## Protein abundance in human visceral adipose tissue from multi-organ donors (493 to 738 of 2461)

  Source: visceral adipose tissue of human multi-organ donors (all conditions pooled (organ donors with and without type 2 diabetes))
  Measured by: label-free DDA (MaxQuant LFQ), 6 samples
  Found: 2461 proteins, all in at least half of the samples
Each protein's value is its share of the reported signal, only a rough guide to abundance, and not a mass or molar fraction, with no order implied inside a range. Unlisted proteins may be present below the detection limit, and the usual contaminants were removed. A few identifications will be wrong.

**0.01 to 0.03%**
gene_name	name
ABHD5	1-acylglycerol-3-phosphate O-acyltransferase ABHD5
ACLY	ATP-citrate synthase
ACSF2	Medium-chain acyl-CoA ligase ACSF2, mitochondrial
ACTR2	Actin-related protein 2
ADD1	Alpha-adducin
AFM	Afamin
AK1	Adenylate kinase isoenzyme 1
AK2	Adenylate kinase 2, mitochondrial
AK3	GTP:AMP phosphotransferase AK3, mitochondrial
AK4	Adenylate kinase 4, mitochondrial
AKR1A1	Aldo-keto reductase family 1 member A1
AKR1B1	Aldo-keto reductase family 1 member B1
AKR1C1	Aldo-keto reductase family 1 member C1
ALAD	Delta-aminolevulinic acid dehydratase
ALDH3A2	Aldehyde dehydrogenase family 3 member A2
ALDH9A1	4-trimethylaminobutyraldehyde dehydrogenase
ALDOB	Fructose-bisphosphate aldolase B
ANP32A	Acidic leucine-rich nuclear phosphoprotein 32 family member A
ANPEP	Aminopeptidase N
ANXA3	Annexin A3
AOX1	Aldehyde oxidase
APOC1	Apolipoprotein C-I
APOE	Apolipoprotein E
ARL8B/ARL8A	ADP-ribosylation factor-like protein 8B
ARPC1A	Actin related protein 2/3 complex subunit 1A
ARPC4	Actin-related protein 2/3 complex subunit 4
ASAH1	Acid ceramidase
ATIC	Bifunctional purine biosynthesis protein ATIC
BANF1	Barrier-to-autointegration factor
C1QB	Complement C1q subcomponent subunit B
C1QC	Complement C1q subcomponent subunit C
C5	Complement C5
C7	Complement component C7
C9	Complement component C9
CA2	Carbonic anhydrase 2
CA3	Carbonic anhydrase 3
CALB2	Calretinin
CAP2	Adenylyl cyclase-associated protein 2
CAPN1	Calpain-1 catalytic subunit
CAPNS1	Calpain small subunit 1
CCT5	T-complex protein 1 subunit epsilon
CCT7	T-complex protein 1 subunit eta
CD34	Hematopoietic progenitor cell antigen CD34
CD44	CD44 antigen
CD81	CD81 antigen
CD99	CD99 antigen
CDH13	Cadherin-13
CKAP4	Cytoskeleton-associated protein 4
CMA1	Chymase
CNP	2',3'-cyclic-nucleotide 3'-phosphodiesterase
COL4A1/COL4A5	Collagen alpha-1(IV) chain
COMT	Catechol O-methyltransferase
COPB2	Coatomer subunit beta'
COPG1	Coatomer subunit gamma-1
CORO1A	Coronin-1A
CPA1	Carboxypeptidase A1
CPNE3	Copine-3
CPS1	Carbamoyl-phosphate synthase [ammonia], mitochondrial
CRIP2	Cysteine-rich protein 2
CRP	C-reactive protein
CSPG4	Chondroitin sulfate proteoglycan 4
CTNNA1	Catenin alpha-1
CTSG	Cathepsin G
CYB5B	Cytochrome b5 type B
CYB5R1	NADH-cytochrome b5 reductase 1
CYC1	Cytochrome c1, heme protein, mitochondrial
DARS1	Aspartate--tRNA ligase, cytoplasmic
DBN1	Drebrin
DCTN1	Dynactin subunit 1
DCTN2	Dynactin subunit 2
DCXR	L-xylulose reductase
DDB1	DNA damage-binding protein 1
DDOST	Dolichyl-diphosphooligosaccharide--protein glycosyltransferase 48 kDa subunit
DDX1	ATP-dependent RNA helicase DDX1
DDX39B	Spliceosome RNA helicase DDX39B
DHX9	ATP-dependent RNA helicase A
DLST	Dihydrolipoyllysine-residue succinyltransferase component of 2-oxoglutarate dehydrogenase complex, mitochondrial
EEA1	Early endosome antigen 1
EHD4	EH domain-containing protein 4
EIF2S3/EIF2S3B	Eukaryotic translation initiation factor 2 subunit 3
EIF3A	Eukaryotic translation initiation factor 3 subunit A
EIF3C/EIF3CL	Eukaryotic translation initiation factor 3 subunit C
EIF4A1	Eukaryotic initiation factor 4A-I
EMILIN1	EMILIN-1
EPB41L3	Band 4.1-like protein 3
ERP44	Endoplasmic reticulum resident protein 44
ESYT2	Extended synaptotagmin-2
ETFB	Electron transfer flavoprotein subunit beta
FABP3	Fatty acid-binding protein, heart
FKBP1A	Peptidyl-prolyl cis-trans isomerase FKBP1A
GGT5	Glutathione hydrolase 5 proenzyme
GLUL	Glutamine synthetase
GNAI1	Guanine nucleotide-binding protein G(i) subunit alpha-1
GNAS	Guanine nucleotide-binding protein G(s) subunit alpha isoforms short
GPX4	Phospholipid hydroperoxide glutathione peroxidase GPX4
GRHPR	Glyoxylate reductase/hydroxypyruvate reductase
GSR	Glutathione reductase, mitochondrial
GSTA1/GSTA2	Glutathione S-transferase A1
GSTM3	Glutathione S-transferase Mu 3
GSTO1	Glutathione S-transferase omega-1
GSTT1	Glutathione S-transferase theta-1
H2AZ2/H2AZ1	Histone H2A.V
HIBADH	3-hydroxyisobutyrate dehydrogenase, mitochondrial
HINT2	Adenosine 5'-monophosphoramidase HINT2
HLA-A	HLA class I histocompatibility antigen, A alpha chain
HNRNPA3	Heterogeneous nuclear ribonucleoprotein A3
HNRNPD	Heterogeneous nuclear ribonucleoprotein D0
HNRNPL	Heterogeneous nuclear ribonucleoprotein L
HSD17B10	3-hydroxyacyl-CoA dehydrogenase type-2
HSD17B4	Peroxisomal multifunctional enzyme type 2
HSDL2	Hydroxysteroid dehydrogenase-like protein 2
HSPA12B	Heat shock 70 kDa protein 12B
HSPE1-MOB4	10 kDa heat shock protein, mitochondrial
HYOU1	Hypoxia up-regulated protein 1
IARS2	Isoleucine--tRNA ligase, mitochondrial
IDH3A	Isocitrate dehydrogenase [NAD] subunit alpha, mitochondrial
IGHG4	Immunoglobulin heavy constant gamma 4
IGKV2-29/IGKV2D-29	Immunoglobulin kappa variable 2-29
IPO5	Importin-5
KANK2	KN motif and ankyrin repeat domain-containing protein 2
KCTD12	BTB/POZ domain-containing protein KCTD12
KIF5B	Kinesin-1 heavy chain
KTN1	Kinectin
LAMP1	Lysosome-associated membrane glycoprotein 1
LGALS3BP	Galectin-3-binding protein
LMAN1	Protein ERGIC-53
LMNB1	Lamin-B1
LMOD1	Leiomodin-1
LTF	Lactotransferrin
MACROH2A1	Core histone macro-H2A.1
MAP1B	Microtubule-associated protein 1B
MAPK1	Mitogen-activated protein kinase 1
MFAP4	Microfibril-associated glycoprotein 4
MTPN	Myotrophin
MYL12A/MYL12B	Myosin regulatory light chain 12A
NAPA	Alpha-soluble NSF attachment protein
NCL	Nucleolin
NDUFS1	NADH-ubiquinone oxidoreductase 75 kDa subunit, mitochondrial
NES	Nestin
NNMT	Nicotinamide N-methyltransferase
NRP1	Neuropilin-1
NUCB1	Nucleobindin-1
NUMA1	Nuclear mitotic apparatus protein 1
NUTF2	Nuclear transport factor 2
OXCT1	Succinyl-CoA:3-ketoacid coenzyme A transferase 1, mitochondrial
PABPC1/PABPC3	Polyadenylate-binding protein 1
PCBP1	Poly(rC)-binding protein 1
PCCA	Propionyl-CoA carboxylase alpha chain, mitochondrial
PCMT1	Protein-L-isoaspartate(D-aspartate) O-methyltransferase
PDHA1	Pyruvate dehydrogenase E1 component subunit alpha, somatic form, mitochondrial
PDLIM1	PDZ and LIM domain protein 1
PDLIM5	PDZ and LIM domain protein 5
PDXK	Pyridoxal kinase
PEA15	Astrocytic phosphoprotein PEA-15
PFKM	ATP-dependent 6-phosphofructokinase, muscle type
PFKP	ATP-dependent 6-phosphofructokinase, platelet type
PGM2	Phosphopentomutase
PHB2	Prohibitin-2
PLG	Plasminogen
PON2	Serum paraoxonase/arylesterase 2
POTEE/POTEI/POTEJ/…	POTE ankyrin domain family member E
PPP1CA	Serine/threonine-protein phosphatase PP1-alpha catalytic subunit
PPP1R12A	Protein phosphatase 1 regulatory subunit 12A
PRDX5	Peroxiredoxin-5, mitochondrial
PRKCSH	Glucosidase 2 subunit beta
PRXL2A	Peroxiredoxin-like 2A
PSAP	Prosaposin
PSMA6	Proteasome subunit alpha type-6
PSMB1	Proteasome subunit beta type-1
PSMD1	26S proteasome non-ATPase regulatory subunit 1
PSMD11	26S proteasome non-ATPase regulatory subunit 11
PSME2	Proteasome activator complex subunit 2
PTGIS	Prostacyclin synthase
RAB10	Ras-related protein Rab-10
RAB14	Ras-related protein Rab-14
RAB2A	Ras-related protein Rab-2A
RAB5C	Ras-related protein Rab-5C
RAB7A	Ras-related protein Rab-7a
RAC1/RAC3	Ras-related C3 botulinum toxin substrate 1
RACK1	Small ribosomal subunit protein RACK1
RAD23B	UV excision repair protein RAD23 homolog B
RAN	GTP-binding nuclear protein Ran
RELA	Transcription factor p65
RHOC/RHOA	Rho-related GTP-binding protein RhoC
RPL10	Large ribosomal subunit protein uL16
RPL12	Large ribosomal subunit protein uL11
RPL14	Large ribosomal subunit protein eL14
RPL15	Large ribosomal subunit protein eL15
RPL17	Large ribosomal subunit protein uL22
RPL18A	Large ribosomal subunit protein eL20
RPL23A	Large ribosomal subunit protein uL23
RPL4	Large ribosomal subunit protein uL4
RPL5	Large ribosomal subunit protein uL18
RPL6	Large ribosomal subunit protein eL6
RPL7	Large ribosomal subunit protein uL30
RPL8	Large ribosomal subunit protein uL2
RPL9	Large ribosomal subunit protein uL6
RPS10	
RPS12	Small ribosomal subunit protein eS12
RPS13	Small ribosomal subunit protein uS15
RPS15A	40S ribosomal protein S15a
RPS18	Small ribosomal subunit protein uS13
RPS2	Small ribosomal subunit protein uS5
RPS23	Small ribosomal subunit protein uS12
RPS3	Small ribosomal subunit protein uS3
RPS6	Small ribosomal subunit protein eS6
RPS7	Small ribosomal subunit protein eS7
RPS9	Small ribosomal subunit protein uS4
RSU1	Ras suppressor protein 1
RTN1	Reticulon-1
S100A13	Protein S100-A13
SACM1L	Phosphatidylinositol-3-phosphatase SAC1
SCARB2	Lysosome membrane protein 2
SEPTIN9	Septin-9
SERBP1	SERPINE1 mRNA-binding protein 1
SERPINA6	Corticosteroid-binding globulin
SERPINB6	Serpin B6
SH3BGRL3	SH3 domain-binding glutamic acid-rich-like protein 3
SLC3A2	Amino acid transporter heavy chain SLC3A2
SMTN	Smoothelin
SNCG	Gamma-synuclein
SND1	Staphylococcal nuclease domain-containing protein 1
SNX2	Sorting nexin-2
SPTB	Spectrin beta chain, erythrocytic
SRI	Sorcin
ST13/ST13P5/ST13P4	Hsc70-interacting protein
SUCLA2	Succinate--CoA ligase [ADP-forming] subunit beta, mitochondrial
SUCLG2	Succinate--CoA ligase [GDP-forming] subunit beta, mitochondrial
SYNCRIP	Heterogeneous nuclear ribonucleoprotein Q
SYNPO2	Synaptopodin-2
THY1	Thy-1 membrane glycoprotein
TMT1A	Thiol S-methyltransferase TMT1A
TPD52L2	Tumor protein D54
TPM4	Tropomyosin alpha-4 chain
TPP1	Tripeptidyl-peptidase 1
TSN	Translin
TST	Thiosulfate sulfurtransferase
TWF2	Twinfilin-2
TXNDC5	Thioredoxin domain-containing protein 5
UGGT1	UDP-glucose:glycoprotein glucosyltransferase 1
USO1	General vesicular transport factor p115
VARS1	Valine--tRNA ligase
VDAC3	Non-selective voltage-gated ion channel VDAC3
VPS26A	Vacuolar protein sorting-associated protein 26A
VPS29	Vacuolar protein sorting-associated protein 29
YWHAH	14-3-3 protein eta